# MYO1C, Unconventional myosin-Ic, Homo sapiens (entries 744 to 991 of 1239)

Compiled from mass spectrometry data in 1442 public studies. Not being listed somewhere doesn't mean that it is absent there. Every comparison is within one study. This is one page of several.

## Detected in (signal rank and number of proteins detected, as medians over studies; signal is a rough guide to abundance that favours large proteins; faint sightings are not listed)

• MO3.13 cells [rank 2200 of 3200 (1 study)]
• imBMEP-A cells [rank 2300 of 3500 (1 study)]
• stem cell-derived islets [rank 2700 of 4700 (1 study)]
• HMy2.C1R cells [rank 3500 of 7700 (1 study)]
• Expi293F cells [rank 2300 of 3400 (1 study)]
• neural progenitor cells [rank 3500 of 7500 (2 studies, 2900 to 4100)]
• diffuse intrinsic pontine glioma cells [rank 2500 of 3800 (1 study)]
• HEK293T cells (Homo sapiens with Severe acute respiratory syndrome coronavirus 2) [rank 3000 of 5200 (1 study)]
• Jurkat cells [rank 3700 of 7500 (3 studies, 2400 to 5100)]
• THP-1 macrophages [rank 3200 of 5500 (4 studies, 1700 to 3700)]
• Huh7 xenograft tumor (Homo sapiens with Mus musculus) [rank 2900 of 4400 (1 study)]
• KBM-7 cells [rank 3900 of 7500 (1 study)]
• iPSC-derived cortical neurons [rank 3100 of 4600 (1 study)]
• NALM-6 cells [rank 4100 of 8100 (1 study)]
• cerebral cortex [rank 3400 of 5600 (3 studies, 1700 to 4100)]
• memory T cells [rank 3400 of 5500 (1 study)]
• MM6 cells [rank 3600 of 5900 (1 study)]
• EOL-1 cells [rank 3600 of 5900 (1 study)]
• PLB-985 cells [rank 3700 of 5900 (1 study)]
• OPM-2 cells [rank 4300 of 8100 (1 study)]
• blastocyst [rank 3700 of 5800 (1 study)]
• SKM-1 cells [rank 3900 of 6000 (1 study)]
• U-937 cells [rank 4000 of 5800 (1 study)]
• Flp-In T-REx 293 cells [rank 4900 of 8300 (1 study)]
• BE(2)-C cells [rank 5000 of 7400 (1 study)]

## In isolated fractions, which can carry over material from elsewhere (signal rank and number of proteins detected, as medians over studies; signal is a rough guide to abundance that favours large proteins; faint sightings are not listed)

• HIPEC cells, extracellular vesicles [rank 10 of 2200 (1 study)]
• HIPEC cells, extracellular vesicles (Homo sapiens with Human betaherpesvirus 5) [rank 12 of 2300 (1 study)]
• SW480 cells, extracellular vesicles [rank 28 of 1600 (2 studies, 24 to 32)]
• RPE-1 cells, cell-derived extracellular matrix [rank 25 of 1200 (1 study)]
• COLO 205 cells, extracellular vesicles [rank 34 of 2100 (1 study)]
• SK-BR-3 cells, membranes [rank 38 of 2500 (1 study)]
• HUVEC, extracellular matrix deposit [rank 33 of 1700 (1 study)]
• MCF7 cells, membrane and organelle fraction [rank 36 of 1800 (1 study)]
• breast adipose tissue, extracellular vesicles [rank 41 of 2300 (1 study)]
• cerebral cortex, microvessels [rank 69 of 6100 (1 study)]
• trophectoderm stem cells, extracellular vesicles [rank 43 of 2300 (1 study)]
• fibroblasts, organelles [rank 81 of 6700 (1 study)]
• fibroblasts, organelles (Homo sapiens with Murine respirovirus) [rank 82 of 6700 (1 study)]
• lung fibroblasts, extracellular matrix [rank 31 of 850 (1 study)]
• metastatic melanoma tissue, extracellular vesicles [rank 83 of 6000 (1 study)]
• adipocytes, extracellular vesicles [rank 34 of 920 (1 study)]
• virions (Human betaherpesvirus 5 with Homo sapiens) [rank 56 of 2300 (2 studies, 36 to 75)]
• HT-29 cells, extracellular vesicles [rank 58 of 2300 (1 study)]
• U-87 MG cells, extracellular vesicles [rank 17 of 190 (1 study)]
• HEK293 cells, exported nanoparticle-condensate complexes [rank 64 of 2500 (1 study)]
• PANC-1 cells, extracellular vesicles [rank 67 of 2500 (1 study)]
• T24 cells, extracellular matrix [rank 41 of 880 (1 study)]
• HCT116 cells, membranes [rank 77 of 3100 (2 studies, 68 to 86)]
• ARPE-19 cells, early endosomes [rank 71 of 2600 (1 study)]
• PNT2 cells, membranes [rank 82 of 3000 (1 study)]
• placenta, extracellular matrix [rank 53 of 1100 (1 study)]
• brain microvascular endothelial cells, extracellular vesicles [rank 65 of 1500 (1 study)]
• omentum, extracellular matrix [rank 45 of 730 (1 study)]
• glioblastoma cells, mitochondria-associated membranes [rank 150 of 7500 (1 study)]
• brain microvascular endothelial cells, extracellular vesicles (Homo sapiens with Escherichia coli) [rank 61 of 1200 (1 study)]
• IMR-90 cells, insoluble fraction [rank 160 of 7300 (1 study)]
• brain microvessels, microvessels [rank 76 of 1600 (1 study)]
• YTS-1 cells, extracellular vesicles [rank 40 of 410 (1 study)]
• SiHa cells, cytoplasm [rank 95 of 2200 (1 study)]
• dermal fibroblasts, extracellular matrix [rank 80 of 1400 (1 study)]
• myoblasts, membranes [rank 120 of 3000 (1 study)]
• fibroblasts, nucleus (Homo sapiens with Murine respirovirus) [rank 180 of 6600 (1 study)]
• fibroblasts, nucleus [rank 180 of 6600 (1 study)]
• MRC-5 cells, membranes [rank 100 of 1800 (2 studies, 92 to 110)]
• foreskin fibroblasts, nucleus [rank 190 of 4500 (1 study)]
• glomerulus, extracellular matrix-enriched fraction [rank 93 of 1100 (1 study)]
• A549 cells, early endosomes (Homo sapiens with Influenza A virus) [rank 250 of 7400 (1 study)]
• HEp3 xenograft tumor, extracellular matrix (Homo sapiens with Mus musculus) [rank 41 of 180 (1 study)]
• HCT116 cells, extracellular vesicles [rank 130 of 1800 (1 study)]
• MCF10A cells, extracellular vesicles [rank 110 of 1300 (2 studies, 100 to 130)]
• vascular smooth muscle cells, extracellular matrix [rank 68 of 480 (1 study)]
• HT-1197 cells, amyloid fraction [rank 120 of 1500 (1 study)]
• trophectoderm stem cells, cell surface [rank 100 of 1000 (1 study)]
• LAPC-4 cells, extracellular vesicles [rank 240 of 5600 (1 study)]
• stromal vascular fraction, extracellular vesicles [rank 65 of 390 (1 study)]
• H1299 cells, nuclear inclusions [rank 190 of 3300 (1 study)]
• MDA-MB-231 cells, cell surface [rank 71 of 450 (1 study)]
• U2OS cells, mitochondria [rank 160 of 2100 (1 study)]
• lung adenocarcinoma cell lines, membranes [rank 160 of 2200 (1 study)]
• lung, extracellular vesicles [rank 150 of 1800 (1 study)]
• MCF-7 cells, extracellular vesicles [rank 160 of 2100 (3 studies, 130 to 760)]
• lung scaffold, decellularized extracellular matrix [rank 78 of 480 (1 study)]
• skin, cellular extract [rank 140 of 1500 (1 study)]
• ARPE-19 cells, late endosomes [rank 180 of 2400 (1 study)]
• vascular smooth muscle cells, extracellular vesicles [rank 180 of 2300 (2 studies, 170 to 180)]
• aortic valve, extracellular vesicles [rank 110 of 900 (1 study)]
• Caco-2 cells, extracellular vesicles [rank 150 of 1700 (1 study)]
• urine, extracellular vesicles [rank 120 of 1100 (7 studies, 38 to 810)]
• PC-3 cells, membranes [rank 250 of 4600 (1 study)]
• MDA-MB-231 cells, extracellular vesicles [rank 140 of 1500 (8 studies, middle half 120 to 230)]
• NBL-S cells, plasma membrane [rank 270 of 4800 (1 study)]
• placental mesenchymal stromal cells, extracellular vesicles [rank 120 of 880 (1 study)]
• BJ fibroblasts, protein aggregates [rank 150 of 1500 (1 study)]
• carotid atherosclerotic plaque, extracellular vesicles [rank 130 of 980 (2 studies, 110 to 140)]
• kidney tubulointerstitium, extracellular matrix-enriched fraction [rank 160 of 1500 (1 study)]
• MDA-MB-231 cells, mitochondria [rank 190 of 2100 (1 study)]
• keratinocytes, integrin adhesion complexes [rank 160 of 1500 (1 study)]
• foreskin fibroblasts, cytoplasm [rank 320 of 5900 (1 study)]
• U2OS cells, SDS-insoluble fraction [rank 140 of 1000 (1 study)]
• IMR-90 cells, lysosomes [rank 160 of 1300 (1 study)]
• glioma cells, extracellular vesicles [rank 140 of 980 (1 study)]
• OVCAR-8 cells, cell surface [rank 160 of 1300 (1 study)]
• Caco-2 cells, membranes [rank 230 of 2600 (1 study)]
• RPE1 cells, chromatin [rank 310 of 4600 (1 study)]
• nasal epithelial cells, mucus [rank 290 of 4000 (1 study)]
• appendix, lysosome-enriched fraction [rank 210 of 2100 (1 study)]
• iPSC-derived cardiac fibroblast matrix, decellularized extracellular matrix [rank 350 of 5700 (1 study)]
• SK-N-AS cells, plasma membrane [rank 310 of 4400 (1 study)]
• bronchial epithelial cells, mucus [rank 300 of 4000 (1 study)]
• trophectoderm stem cells, nanovesicles [rank 220 of 2100 (1 study)]
• HUVEC, extracellular vesicles (Homo sapiens with Zika virus) [rank 120 of 660 (1 study)]
• retinal pigment epithelium, mitochondria-enriched fraction [rank 310 of 4100 (1 study)]
• engineered vascular tissue, ECM-enriched extract (guanidine) [rank 440 of 7800 (1 study)]
• MIA PaCa-2 cells, membranes [rank 240 of 2300 (1 study)]
• hippocampus, extracellular matrix [rank 110 of 500 (1 study)]
• MDA-MB-231 cells, nucleus [rank 350 of 4600 (1 study)]
• U2OS cells, chromatin [rank 310 of 3600 (2 studies, 150 to 480)]
• HepG2 cells, mitochondria [rank 220 of 1700 (1 study)]
• aorta, whole extract [rank 190 of 1200 (1 study)]
• J82 cells, extracellular matrix [rank 110 of 430 (1 study)]
• cerebellum, extracellular matrix [rank 110 of 390 (1 study)]
• HCT116 cells, mitochondria [rank 280 of 2700 (1 study)]
• fibroblasts, ribosomes [rank 110 of 400 (1 study)]
• ARPE-19 cells, extracellular vesicles [rank 230 of 1700 (1 study)]
• fibroblasts, mitochondria [rank 270 of 2300 (1 study)]
• Huh7 cells, nucleus [rank 370 of 4200 (1 study)]
• AGS cells, extracellular vesicles (Homo sapiens with Helicobacter pylori) [rank 230 of 1600 (1 study)]
• DOK cells, migrasomes [rank 280 of 2300 (1 study)]
• HCT116 cells, nucleus [rank 340 of 3500 (3 studies, 220 to 550)]
• UM-UC-3 cells, extracellular matrix [rank 150 of 650 (1 study)]
• skin fibroblasts, extracellular vesicles [rank 130 of 520 (1 study)]
• glomerulus, cellular fraction [rank 280 of 2300 (1 study)]
• HEK293 cells, polysome fractions 9-10 [rank 320 of 2900 (1 study)]
• lung, soluble fraction [rank 290 of 2300 (1 study)]
• lung, insoluble fraction [rank 230 of 1400 (1 study)]
• rhabdomyosarcoma cells, membranes [rank 410 of 4500 (1 study)]
• cardiac progenitor cells, extracellular vesicles [rank 220 of 1300 (1 study)]
• MOLM-14 cells, extracellular vesicles [rank 330 of 2800 (1 study)]
• amniotic fluid, extracellular vesicles [rank 370 of 3400 (3 studies, 200 to 430)]
• dermis, salt-extractable matrix [rank 160 of 640 (1 study)]
• T47D cells, mitochondria [rank 290 of 2100 (1 study)]
• MRC-5 cells, extracellular vesicles [rank 190 of 830 (1 study)]
• kidney tubulointerstitium, cellular fraction [rank 290 of 2000 (1 study)]
• AGS cells, extracellular vesicles [rank 250 of 1400 (1 study)]
• U2OS cells, nucleus [rank 280 of 1600 (1 study)]
• liver, low-speed pellet [rank 420 of 3600 (1 study)]
• SH-SY5Y cells, plasma membrane [rank 480 of 4600 (1 study)]
• adipocytes, mitochondria [rank 320 of 2000 (1 study)]
• iPSC-derived astrocytes, extracellular vesicles [rank 430 of 3600 (1 study)]
• BxPC-3 cells, extracellular vesicles (Homo sapiens with Rattus norvegicus) [rank 220 of 960 (1 study)]
• iPSC-derived astrocytes, extracellular vesicles (Homo sapiens with JC polyomavirus) [rank 440 of 3600 (1 study)]
• angular gyrus, sarkosyl-insoluble fraction [rank 630 of 7500 (1 study)]
• PANC-1 cells, culture medium [rank 300 of 1600 (1 study)]
• MCF-12F cells, mitochondria [rank 340 of 2100 (1 study)]
• ASC52telo cells, extracellular vesicles [rank 450 of 3700 (1 study)]
• NB-EBC1 cells, plasma membrane [rank 530 of 5000 (1 study)]
• coronary artery endothelial cells, nucleus [rank 260 of 1200 (1 study)]
• skin, soluble ECM extract [rank 200 of 700 (1 study)]
• aorta, anion exchange late peak [rank 320 of 1700 (1 study)]
• Ewing sarcoma xenograft tumors, plasma membrane (Homo sapiens with Mus musculus) [rank 340 of 1800 (1 study)]
• U2OS cells, mitochondrial membranes [rank 480 of 3600 (1 study)]
• PC-3 cells, extracellular vesicles [rank 380 of 2300 (2 studies, 43 to 720)]
• plasma cells, cell surface [rank 480 of 3500 (1 study)]
• A549 cells, late endosomes (Homo sapiens with Influenza A virus) [rank 690 of 7200 (1 study)]
• breast fibroblasts, extracellular vesicles [rank 350 of 1900 (1 study)]
• U2OS cells, microtubule-enriched residue [rank 440 of 2800 (1 study)]
• A549 cells, culture medium [rank 310 of 1400 (1 study)]
• HFFF-TERT fibroblasts, cell surface [rank 360 of 1900 (2 studies, 350 to 370)]
• HEK293T cells, microsomes [rank 670 of 6400 (1 study)]
• endometrial tumor, extracellular vesicles [rank 250 of 900 (1 study)]
• HEK293 cells, mitochondria [rank 500 of 3400 (5 studies, 200 to 920)]
• Huh7 cells, polysomes (Homo sapiens with Dengue virus) [rank 260 of 880 (1 study)]
• SH-SY5Y cells, mitochondria [rank 470 of 3000 (1 study)]
• RL95-2 cells, extracellular vesicles [rank 340 of 1400 (1 study)]
• seminal plasma, extracellular vesicles [rank 420 of 2200 (1 study)]
• A549 cells, nucleus [rank 360 of 1500 (1 study)]
• 16HBE14o- cells, microvesicles [rank 580 of 3800 (1 study)]
• ascites, extracellular vesicles [rank 360 of 1500 (1 study)]
• NLF cells, plasma membrane [rank 630 of 4300 (1 study)]
• pancreatic cancer cell lines, cell surface [rank 570 of 3600 (1 study)]
• primary NK cells, extracellular vesicles [rank 400 of 1700 (1 study)]
• HEK293T cells, extracellular vesicles [rank 440 of 2100 (3 studies, 280 to 460)]
• 16HBE14o- cells, extracellular vesicles [rank 330 of 1200 (1 study)]
• NCI-H358 tumoroids, extracellular matrix extract [rank 490 of 2500 (1 study)]
• pancreatic cancer cell lines, nucleus [rank 520 of 2800 (1 study)]
• MDA-MB-231 cells, culture medium [rank 510 of 2700 (1 study)]
• HF-TERT fibroblasts, cell surface (Homo sapiens with human cytomegalovirus) [rank 420 of 1700 (1 study)]
• AC16 cells, extracellular vesicles [rank 460 of 2000 (1 study)]
• liver, microsomes [rank 640 of 3800 (1 study)]
• cerebral cortex, sarkosyl-insoluble fraction [rank 450 of 1800 (1 study)]
• pancreatic stellate cells, cell surface [rank 450 of 1800 (1 study)]
• KM12L4a cells, culture medium [rank 580 of 2700 (1 study)]
• HCT116 cells, cytoplasm [rank 620 of 3000 (2 studies, 360 to 890)]
• MDA-MB-468 cells, culture medium [rank 570 of 2400 (1 study)]
• BEAS-2B cells, nucleus [rank 700 of 3600 (1 study)]
• 16HBE14o- cells, microvesicles (Homo sapiens with Mycobacteroides abscessus) [rank 790 of 4500 (1 study)]
• HEK293 cells, polysome fractions 11-20 [rank 570 of 2300 (1 study)]
• RPE1 cells, DNA-protein cross-links [rank 560 of 2200 (1 study)]
• aorta, heparin cation exchange peak [rank 520 of 1900 (1 study)]
• blood plasma, extracellular vesicles [rank 590 of 2300 (2 studies, 470 to 720)]
• fibroblasts, mitochondria-enriched membranes [rank 730 of 3100 (1 study)]
• angular gyrus, Sarkosyl-soluble fraction [rank 860 of 4000 (1 study)]
• NCCIT cells, membranes [rank 790 of 3400 (1 study)]
• iPSC-derived cortical neurons, insoluble fraction [rank 780 of 3200 (1 study)]
• SK-N-BE(2)-C cells, plasma membrane [rank 960 of 4900 (1 study)]
• EBV B lymphoblastoid cells, cell surface [rank 720 of 2700 (1 study)]
• Expi293F cells, extracellular vesicles [rank 740 of 2900 (1 study)]
• RPMI 8226 cells, cell surface [rank 830 of 3400 (1 study)]
• C-33 A cells, cytoplasm [rank 690 of 2300 (1 study)]
• HEK293 cells, Sarkosyl-soluble fraction [rank 830 of 3300 (1 study)]
• Jurkat cells, extracellular vesicles [rank 980 of 4600 (1 study)]
• K562 cells, mitochondria [rank 820 of 3100 (1 study)]
• engineered vascular tissue, soluble extract [rank 1400 of 8100 (1 study)]
• virions (Zaire ebolavirus with Homo sapiens) [rank 890 of 3300 (1 study)]
• NCI-H358 cells in decellularized lung scaffold, extracellular matrix extract (Homo sapiens with Rattus norvegicus) [rank 840 of 3000 (1 study)]
• kidney organoids, extracellular matrix [rank 930 of 3500 (1 study)]
• IMR-90 cells, soluble fraction [rank 1400 of 7100 (1 study)]
• fibroblasts, cytosol [rank 1300 of 6100 (1 study)]
• HEK293 cells, nucleoplasm [rank 960 of 3400 (1 study)]
• fibroblasts, cytosol (Homo sapiens with Murine respirovirus) [rank 1300 of 5900 (1 study)]
• LNCaP cells, extracellular vesicles [rank 1000 of 3800 (1 study)]
• cancer-associated fibroblasts, culture medium [rank 1100 of 4100 (1 study)]
• MDA-MB-231 cells, cytosol [rank 1100 of 4200 (1 study)]
• U2OS cells, mitochondria-enriched membranes [rank 1100 of 3900 (1 study)]
• neuroblastoma xenograft, plasma membrane [rank 1200 of 4400 (1 study)]
• HEK293 cells, chromatin [rank 1200 of 4500 (1 study)]
• spinal cord, synaptoneurosomes [rank 1400 of 5500 (1 study)]
• naive pluripotent stem cells, chromatin [rank 1500 of 5600 (1 study)]
• HEK293F cells, nucleus [rank 1400 of 5100 (1 study)]
• Huh7 cells, cytoplasm [rank 1500 of 5700 (1 study)]

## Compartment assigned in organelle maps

• plasma membrane (UniProt gives cytoplasm and nucleus) [MRC-5 cells, HFFF2 cells, fibroblasts, U2OS cells, NCI-H322 cells, U251 cells, HEK293 cells, SGBS preadipocytes, A549 cells]
• cytoplasm [MRC-5 cells, fibroblasts, HCT116 cells]

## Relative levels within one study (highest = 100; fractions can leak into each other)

• thyroid cancer cells 100, biliary tract cancer cell lines 91, kidney cancer cell lines 83, pleura cancer cell lines 81, down to haematopoietic and lymphoid cancer cell lines 13
• PC-3 cells 100, RERF-LC-KJ cells 59, ABC-1 cells 12
• hCMEC/D3 cells plasma membrane 100, HBMEC/ciB cells plasma membrane 81, hCMEC/D3 cells crude membranes 46, HBMEC/ciB cells crude membranes 39
• SK-BR-3 cells 100, BT-549 cells 83, HCC1937 cells 62, HCC70 cells 53, down to HCC1187 cells 37
• BT-20 cells 100, HCC1143 cells 77, SUM149PT cells 74, T47D cells 72, down to MCF7 cells 51
• hepatic stellate cells 100, liver sinusoidal endothelial cells 79, Kupffer cells 32, hepatocytes 20
• foreskin fibroblasts 100, induced pluripotent stem cells 21, embryoid bodies 19
• HT-29 cells 100, RKO cells 55, induced pluripotent stem cells 41
• foreskin fibroblasts 100, embryoid bodies 40, embryonic stem cells 35
• foreskin fibroblasts 100, embryoid bodies 46, embryonic stem cells 30
• A-498 cells 100, ACHN cells 96, ECRF24 cells 96, Caki-2 cells 63, down to Caki-1 cells 47
• EBV B lymphoblastoid cells cell surface 100, REH cells cell surface 18, KOPN-8 cells cell surface 7, RS4;11 cells cell surface 6, down to BEL-1 cells cell surface 5
• SD-1 cells 100, HEL92.1.7 cells 43, MV4-11 cells 43, OCI-AML3 cells 41, down to ME-1 cells 1
• RPMI-7951 cells 100, SH-4 cells 66, SK-MEL-3 cells 47, A375 cells 43, down to SK-MEL-1 cells 25
• COG-LL-356h cells 100, CCRF-SB cells 81, KOPN-8 cells 50, TANOUE cells 43, down to NALM-6 cells 8
• SU.86.86 cells 100, KYSE-270 cells 64, TT cells 29, COR-L24 cells 23